# sma-1, Spectrin beta chain in Caenorhabditis elegans

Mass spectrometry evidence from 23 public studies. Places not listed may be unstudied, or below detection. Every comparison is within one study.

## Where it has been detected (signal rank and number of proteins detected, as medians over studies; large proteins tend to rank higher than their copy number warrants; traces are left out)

young adult  no. 280 of 5200 (2 studies, 220 to 330)
whole worm  no. 530 of 1400 (1 study)
whole animal  no. 960 of 4700 (4 studies, 730 to 1500)
larva  no. 1000 of 3300 (1 study)
whole organism  no. 1400 of 4100 (6 studies, 800 to 2100)
dauer larva  no. 1200 of 3100 (1 study)
embryo  no. 1100 of 1900 (1 study)
whole body  no. 1800 of 5100 (4 studies, 1400 to 2900)
adult worm  no. 1400 of 2100 (1 study)

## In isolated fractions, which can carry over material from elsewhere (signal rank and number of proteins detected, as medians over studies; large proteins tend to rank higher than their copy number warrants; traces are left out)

whole animal, insoluble fraction  no. 640 of 3900 (1 study)
whole-animal lysate, insoluble fraction  no. 710 of 2700 (1 study)
whole animal, polysomes  no. 770 of 2900 (1 study)

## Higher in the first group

adult day 10 vs adult day 1 [single whole adult Caenorhabditis elegans worms]: 4.8× (n=10)
adult day 5 vs adult day 1 [single whole adult Caenorhabditis elegans worms]: 4.1× (n=11)
day 6 vs day 0, wild type [insoluble protein aggregates from Caenorhabditis elegans]: 2.6× (n=3)
day 15 vs day 1 of adulthood, wild type [whole adult C. elegans worms]: 2.1× (n=4)
adult day 12 vs adult day 2, both control RNAi [whole adult Caenorhabditis elegans worms fed E. coli HT115]: 2.1× (n=5)

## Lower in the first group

added Sip1 vs no added chaperone [insoluble fraction of lysate from non-synchronized hsp-17 deletion Caenorhabditis elegans heated at 37 °C]: 1.8× (n=4)

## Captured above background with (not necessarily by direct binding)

anti-Lys48-linked polyubiquitin IP vs anti-FLAG control IP [immunoprecipitates from wild-type Caenorhabditis elegans at day 5 of adulthood]: quantified only in K48 polyUb IP (n=3)
GS::RPM-1 (wild-type or ligase-dead) pull-down vs GS::GFP pull-down [mixed-stage Caenorhabditis elegans whole-animal lysates, GS-tag affinity purifications]: 26× (n=6)